**Hacl1 (2-hydroxyacyl-CoA lyase 1), Mus musculus [Q9QXE0]**

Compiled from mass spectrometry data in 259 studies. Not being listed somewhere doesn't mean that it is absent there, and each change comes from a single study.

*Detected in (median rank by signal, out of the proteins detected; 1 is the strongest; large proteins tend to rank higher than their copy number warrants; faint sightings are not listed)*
  liver  #260 of 4300 (99 studies, middle half 180 to 410)
  hepatocytes  #290 of 3900 (5 studies, 110 to 830)
  primary hepatocytes  #580 of 4900 (2 studies, 400 to 770)
  subcutaneous adipose tissue  #1200 of 6200 (2 studies, 1000 to 1400)
  kidney tubules  #1200 of 6100 (2 studies, 1100 to 1300)
  kidney  #1100 of 4800 (26 studies, middle half 720 to 1800)
  kidney (Mus musculus with Mouse kidney parvovirus)  #860 of 2100 (1 study)
  visceral adipose tissue  #1700 of 6300 (2 studies, 1300 to 2100)
  gonadal adipose tissue  #1700 of 6400 (1 study)
  kidney cortex  #910 of 1700 (2 studies, 900 to 930)
  astrocytes  #1900 of 6800 (2 studies, 1700 to 2100)
  cerebellum  #1800 of 6000 (2 studies, 830 to 2700)
  urine  #1000 of 2000 (1 study)
  abscess interface (Mus musculus with Staphylococcus aureus)  #1100 of 2200 (1 study)
  liver sinusoidal endothelial cells  #1900 of 6500 (1 study)
  kidney abscess (Mus musculus with Staphylococcus aureus)  #1100 of 2100 (1 study)
  glomerulus  #1700 of 4200 (3 studies, 1400 to 3100)
  gonadal white adipocytes  #2400 of 7600 (1 study)
  lens fiber cells  #1300 of 2300 (1 study)
  cortical astrocytes  #2300 of 6500 (1 study)
  epididymal white adipose tissue  #2000 of 4800 (5 studies, 1100 to 2200)
  liver-recruited macrophages  #2000 of 4600 (1 study)
  subcutaneous white adipose tissue  #2600 of 6100 (3 studies, 1500 to 2900)
  heart left ventricle  #2400 of 5100 (1 study)
  cortical cultures (Mus musculus with Human alphaherpesvirus 1)  #2200 of 4100 (1 study)
  quadriceps muscle  #1900 of 3100 (1 study)
  brown adipose tissue  #2700 of 6000 (5 studies, 720 to 3600)
  adipose tissue  #2800 of 6500 (1 study)
  testis  #2700 of 5900 (5 studies, 630 to 3900)
  cortical cultures  #2300 of 4200 (1 study)
  brain endothelial cells  #2500 of 4900 (4 studies, 1800 to 2900)
  sperm  #2100 of 3400 (2 studies, 1600 to 2600)
  paw skin  #3200 of 6900 (2 studies, 2400 to 4000)
  heart  #2900 of 5700 (4 studies, 560 to 3100)
  T cells  #3200 of 6800 (2 studies, 3000 to 3500)
  stomach  #3500 of 7700 (1 study)
  Th2 cells  #3400 of 7200 (2 studies, 2800 to 3900)
  B cells  #3400 of 7100 (2 studies, 2200 to 4600)
  cardiomyocytes  #3100 of 5800 (2 studies, 2600 to 3600)
  dorsal root ganglion  #3600 of 7600 (2 studies, 2500 to 4700)
  intestine  #2800 of 4500 (1 study)
  Th17 cells  #3300 of 6000 (1 study)
  spinal cord stem cell cultures  #3000 of 4900 (1 study)
  skin fibroblasts  #3200 of 5400 (1 study)
  spinal cord macrophages  #4000 of 8400 (1 study)
  activated splenocytes  #3100 of 5000 (1 study)
  peritoneal mast cells  #3000 of 4700 (1 study)
  forebrain  #3900 of 7600 (1 study)
  IMG microglial cells  #4100 of 8300 (1 study)
  leukemia stem cells  #3600 of 6100 (2 studies, 2400 to 4800)
  mammary xenograft tumor (Homo sapiens with Mus musculus)  #4100 of 8100 (1 study)
  round spermatids  #3600 of 6100 (2 studies, 3400 to 3800)
  pancreatic islets  #3900 of 7000 (2 studies, 3100 to 4700)
  ovary  #3600 of 5900 (1 study)
  activated B cells  #4200 of 7800 (2 studies, 3900 to 4500)
  colon (Mus musculus with Citrobacter rodentium)  #3300 of 4700 (1 study)
  podocytes  #4200 of 7400 (1 study)
  cancer-associated fibroblasts  #3700 of 5500 (1 study)
  CD4+ T cells  #4200 of 7100 (4 studies, 3800 to 4400)
  N9 microglia  #4000 of 6300 (1 study)
  hippocampus  #4100 of 6800 (3 studies, 2800 to 4400)
  CD8+ T cells  #4400 of 7700 (2 studies, 4300 to 4500)
  brain  #4200 of 6700 (6 studies, 2200 to 5700)
  sciatic nerve  #4300 of 7100 (2 studies, 3800 to 4900)
  hypothalamus  #4300 of 6700 (2 studies, 3600 to 5000)
  colon epithelial cells  #4600 of 7700 (1 study)
  spermatocytes  #4500 of 7000 (1 study)
  NSC-34 cells  #4300 of 6300 (1 study)
  microglia  #5000 of 8500 (2 studies, 3700 to 6300)
  hematopoietic progenitor cells  #4400 of 6600 (1 study)
  colon epithelium (Mus musculus with Citrobacter rodentium)  #4300 of 6300 (1 study)
  thoracic aorta  #4900 of 7900 (1 study)
  embryonic fibroblasts  #4500 of 6700 (3 studies, 1900 to 4900)
  MH22a cells  #4400 of 6300 (1 study)
  spermatogonia  #4700 of 7300 (1 study)
  bone marrow inflammatory monocytes  #4500 of 6700 (1 study)
  hippocampal neurons  #5000 of 8000 (1 study)
  striatum  #5000 of 7800 (1 study)
  lung  #4800 of 7100 (2 studies, 4100 to 5500)
  pluripotent stem cells  #4900 of 7000 (1 study)
  thalamus  #5500 of 8800 (1 study)
  fibroblasts  #5300 of 7900 (1 study)
  glomeruli  #6200 of 9700 (1 study)
  blood progenitor cells  #5800 of 8300 (1 study)

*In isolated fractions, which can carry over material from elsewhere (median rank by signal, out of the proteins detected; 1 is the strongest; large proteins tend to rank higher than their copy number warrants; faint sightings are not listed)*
  liver, cytoplasm  #160 of 6600 (1 study)
  primary hepatocytes, insoluble fraction  #95 of 2200 (1 study)
  liver, nuclear extract  #170 of 6500 (1 study)
  liver, mitochondria  #96 of 1800 (8 studies, middle half 46 to 140)
  liver, membranes  #240 of 3500 (1 study)
  kidney, extracted fraction  #250 of 2300 (1 study)
  liver, extracellular vesicles  #200 of 1400 (1 study)
  liver, post-nuclear supernatant  #370 of 3800 (1 study)
  primary hepatocytes, culture medium  #400 of 2900 (1 study)
  brown adipose tissue, mitochondria  #820 of 4300 (1 study)
  liver, nucleus  #670 of 2800 (1 study)
  kidney, nuclear extract  #1100 of 7200 (1 study)
  liver, extracellular matrix  #800 of 2800 (1 study)
  bone marrow, membranes  #2500 of 8500 (1 study)

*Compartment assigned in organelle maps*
  peroxisome  E14TG2a cells

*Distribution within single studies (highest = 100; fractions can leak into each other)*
  skeletal muscle 100, cerebellum 46, liver 45, telencephalon 41, down to lung 23
  liver 100, kidney 12, brain 6
  kidney 100
  liver 100, brain 17, kidney 15
  liver 100, subcutaneous white adipose tissue 52, gonadal adipose tissue 44, kidney 20, down to large intestine 3
  cerebellum 100, tectum 74, olfactory bulb 59, septum 55, down to hippocampus 42

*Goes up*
  obese vs lean mice, ultracentrifugation-isolated AdEVs, in adipocyte-derived extracellular vesicles from epididymal white adipose tissue of male C57BL/6J mice, isolated by ultracentrifugation: 2.1-fold (n=4)
  Ybx1 shRNA knockdown vs non-targeting shRNA, in mouse Ba/F3 pro-B cells expressing JAK2 V617F: 1.8-fold (n=4)
  quizartinib (24 h) vs untreated, in mouse Ba/F3 cells expressing FLT3-ITD with the insertion in the juxtamembrane domain: 1.9-fold (n=4)
  quizartinib (24 h) vs untreated, in mouse Ba/F3 cells expressing FLT3-ITD with the insertion in the tyrosine kinase domain: 1.6-fold (n=4)
  Emc3 knockout vs floxed control, in brown adipose tissue of mice: 3.1-fold (n=3)
  50 nM rapamycin (40 h) vs DMSO in Ctu1 knockout cells, in mouse EPP2 pancreatic cancer cells with doxycycline-induced Cas9: 1.9-fold (n=5)
  50 nM rapamycin (40 h) vs DMSO in Elp3 knockout cells, in mouse EPP2 pancreatic cancer cells with doxycycline-induced Cas9: 2.6-fold (n=5)
  heterozygous Chchd10 mutant knock-in vs wild type, in heart tissue of mice: 2-fold (n=4)
  Rbm20 P635L knock-in vs wild type, in NP-40 soluble fraction of left ventricles of 14-17 week old mice: 1.4-fold (n=6)
  Rbm20 R636Q knock-in vs wild type, in NP-40 soluble fraction of left ventricles of 14-17 week old mice: 1.4-fold (n=6)
  differentiated enterocyte-like state (Wnt inhibition with IWP-2) vs crypt-like state (Wnt stimulation with CHIR99021), in mini-gut organoids grown from mouse Lgr5+ intestinal stem cells in Matrigel: 10-fold (n=3)
  differentiated (Wnt inhibition, IWP-2) vs crypt-like (Wnt stimulation, CHIR99021), in mini-gut organoids grown in Matrigel from mouse Lgr5+ intestinal stem cells: 10-fold (n=3)
  AEP knockout vs wild type, in kidney lysosomal fractions of mice: 2.2-fold (n=3)
  4 weeks vs 1 week of age, in kidney of C57BL/6J mice: 3.1-fold (n=10)
  NPLC0393 vs no NPLC0393, both with CCl4, in liver of male C57BL/6 mice: 1.4-fold (n=3)
  4 weeks vs 1 week of age, in liver of C57BL/6J mice: 1.7-fold (n=10)
  lanifibranor (30 mg/kg, 21 days) vs vehicle, in liver of female Lal-/- (lysosomal acid lipase-deficient) mice: 3.3-fold (n=4)
  IgE, IL-4 and IL-33 vs untreated, in cultured primary mouse mast cells: 1.5-fold (n=4)
  cerulein-induced acute pancreatitis vs sham, in pancreas of mice: 1.8-fold (n=6)
  glutamatergic neuron-specific Fbxo7 knockout vs wild type, in synaptic membrane fraction from striatum of mice: 1.6-fold (n=3)
  cold (5 °C) vs thermoneutral (30 °C), 3 weeks, in subcutaneous white adipose tissue of male C57BL/6J mice: 2.3-fold (n=5)
  5% protein vs 20% protein diet, both high-carbohydrate, wild type, in white adipose tissue of mice: 1.7-fold (n=4)

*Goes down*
  activated vs naive, in primary B cells from mouse lymph nodes: 10-fold (n=3)
  LPS and IL-4 (24 h) vs naive, in CD19+ B cells sorted from lymph nodes of adult C57BL/6 mice: 2.6-fold (n=3)
  anti-IgM + anti-CD40 (40 h) vs naive, in B cells purified from lymph nodes of adult C57BL/6 mice: 2.4-fold (n=3)
  Compound 27 Elovl1 inhibitor (5 days) vs vehicle, in cytoplasmic fraction of bone marrow cells from INR leukemic mice co-cultured with bone marrow endothelial cells: 2-fold (n=3)
  FOXK1 overexpression vs empty vector, both activated with CD3/CD28 for 24 h, in primary CD4+ T cells from mice transduced with a Foxk1 vector vs primary CD4+ T cells from mice transduced with an empty vector: 1.8-fold (n=4)
  CD3/CD28 activation for 48 h vs non-stimulated, empty vector, in primary CD4+ T cells from mice transduced with an empty vector: 2-fold (n=4)
  Usp30 knockout vs wild type, IL-2 maintained, in in vitro activated cytotoxic T lymphocytes from mouse, maintained in IL-2: 1.9-fold (n=4)
  Usp30 knockout vs wild type, both restimulated with anti-CD3 for 4.5 h, in in vitro activated cytotoxic T lymphocytes from mouse, maintained in IL-2: 1.6-fold (n=4)
  Usp30 knockout vs wild type, both restimulated with anti-CD3 for 4.5 h plus cycloheximide, in in vitro activated cytotoxic T lymphocytes from mouse, maintained in IL-2: 1.7-fold (n=4)
  48 h of epiblast-like cell induction vs untreated, in mouse embryonic stem cells (E14TG2a) differentiated towards epiblast-like cells: 2.7-fold (n=4)
  RDEB vs wild type, 10 weeks old, in forepaws of mice: 4.6-fold (n=3)
  LPS (24 h) vs untreated, in wild type cells, in immortalized adult-derived mouse microglial (IMG) cells: 1.9-fold (n=3)
  LPS (24 h) vs untreated, in Kdm5b knockout cells, in immortalized adult-derived mouse microglial (IMG) cells: 2.8-fold (n=3)
  wild-type Citrobacter rodentium infection vs uninfected, in intestinal epithelial cells isolated from the colon of mice: 1.6-fold (n=2)
  unilateral ureteral obstruction vs sham operation, in kidney of adult mice: quantified only in Sham (n=5)
  liver-specific Uox knockout vs control, in kidney of mice with hepatocyte-specific Uox deletion and control mice: 2.4-fold (n=6)
  AML1-ETO-driven vs MLL-AF9-driven leukemia, in leukemia stem cell-enriched GFP+Kit+ bone marrow cells from mice transplanted with LSK cells transduced with an oncogene: 1.6-fold (n=4)
  DEN-induced tumor vs saline-treated liver, in mitochondria isolated from liver of adult C3H/HeJ mice: 3.7-fold (n=8)
  Apc/Smad4 intestinal cancer cachexia vs wild-type littermates, females, in liver of C57BL/6N-background mice: 1.3-fold (n=2)
  CDAHFD vs regular chow, in liver of mice: 1.6-fold (n=6)
  MYC-driven hepatocellular carcinoma (MYC on) vs normal liver (MYC off), in liver of LAP-tTA/tetO-MYC mice: 6.7-fold (n=9)
  high-fat diet steatosis vs control diet, in extracellular vesicles secreted from mouse liver: 2.8-fold (n=10)
  hepatocyte Tsc1 knockout vs wild type, in livers of adult female mice after 24 h fasting: 1.3-fold (n=4)
  hepatocyte Tsc1 knockout with RagA GTP vs wild type, in livers of adult female mice after 24 h fasting: 2.1-fold (n=4)
  advanced NASH (fibrotic) vs normal, in liver of mice: 2-fold (n=8)
  liver-specific Lonp1 knockout vs wild type, in liver of mice: 3.4-fold (n=3)
  hypoxia vs normoxia, wild type, in murine T cells: 1.5-fold (n=4)

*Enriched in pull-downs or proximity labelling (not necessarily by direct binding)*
  anti-CerS2 immunoprecipitation from wild-type vs CerS2-null liver, in anti-CerS2 immunoprecipitates from liver of mice: 2.1-fold (n=9)
  FLAG-Egr1-uORF pull-down vs NIF control pull-down, without cLTP, in anti-FLAG pull-downs from cultured mouse primary neurons: quantified only in uORF basal (n=3)
  FLAG-Egr1-uORF pull-down vs NIF control pull-down, with 1 h cLTP, in anti-FLAG pull-downs from cultured mouse primary neurons: quantified only in uORF cLTP (n=3)

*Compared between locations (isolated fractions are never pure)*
  isolated brain endothelial cells vs full brain tissue, in Mus musculus: 3.6-fold higher (n=4)
  cerebellum vs frontal cortex, in Mus musculus: 2.1-fold higher (n=8)
  kidney vs brain, in Mus musculus: 2.1-fold higher (n=2)
  kidney vs liver, ZT4, in Mus musculus nuclear extract: 8.5-fold lower (n=3)
  kidney vs liver, ZT7, in Mus musculus nuclear extract: 8.3-fold lower (n=3)
  kidney vs liver, ZT10, in Mus musculus nuclear extract: 3.8-fold lower (n=3)
  liver vs brain, in Mus musculus: 17-fold higher (n=2)
  liver vs brain, in Mus musculus: 5.8-fold higher (n=2)
  lung vs kidney, in Mus musculus: quantified only in kidney (n=3)
  lung vs liver, in Mus musculus membranes: 170-fold lower (n=3)
  lung vs liver, ZT7, in Mus musculus nuclear extract: 81-fold lower (n=3)
  lung vs liver, ZT10, in Mus musculus nuclear extract: 230-fold lower (n=3)